**Pseudomonas aeruginosa fecA (Fe(III) dicitrate transport protein FecA) [Q9HXB2]**

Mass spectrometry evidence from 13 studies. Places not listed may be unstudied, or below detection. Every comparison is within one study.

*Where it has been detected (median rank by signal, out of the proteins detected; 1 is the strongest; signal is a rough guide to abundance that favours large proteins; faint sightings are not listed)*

* cultured cells (Pseudomonas aeruginosa with Pseudomonas phage WCHPA-P1)	no. 670 of 3400 (1 study)
* cultured cells	no. 1100 of 3100 (10 studies, middle half 790 to 1700)
* cultured cells (Pseudomonas aeruginosa with Pseudomonas phage phiKZ)	no. 1200 of 3300 (1 study)

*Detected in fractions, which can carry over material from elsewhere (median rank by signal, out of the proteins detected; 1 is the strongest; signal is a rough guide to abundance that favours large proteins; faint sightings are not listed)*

* cultured cells, membranes	no. 23 of 430 (1 study)
* cultured cells, extracellular vesicles	no. 89 of 1200 (1 study)

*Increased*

* hydrogen peroxide (2 h) vs untreated 2 h control [Pseudomonas aeruginosa clinical isolate LESB58 grown in cation-adjusted Mueller-Hinton broth]: 2.8x (n=4)
* carbenicillin (4 h) vs untreated 4 h control [Pseudomonas aeruginosa clinical isolate LESB58 grown in cation-adjusted Mueller-Hinton broth]: 1.7x (n=4)
* oxaborole-resistant mutant 11 vs wild type [Pseudomonas aeruginosa cultured in LB medium to early stationary phase]: quantified only in Mutant 11 (n=4)

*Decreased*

* nutrient-replete growth vs 48 h nitrogen starvation [Pseudomonas aeruginosa UCBPP-PA14 cells in MOPS minimal medium]: 4.7x (n=4)

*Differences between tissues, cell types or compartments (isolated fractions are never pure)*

* polyphosphate granule-enriched pellet vs whole cell lysate [Pseudomonas aeruginosa UCBPP-PA14 cells grown in minimal medium]: quantified only in Whole lysate (n=2)